## OsJ_14075, Amine oxidase in Oryza sativa

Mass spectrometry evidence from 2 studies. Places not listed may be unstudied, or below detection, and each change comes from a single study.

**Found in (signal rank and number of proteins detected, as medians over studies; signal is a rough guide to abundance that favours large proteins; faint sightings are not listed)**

- leaf: rank 1300 of 7700 (2 studies, 1200 to 1500)
- seed: rank 2300 of 6000 (1 study)

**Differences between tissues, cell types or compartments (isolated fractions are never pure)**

- seed vs leaf [Oryza sativa]: 1.8x lower (n=3)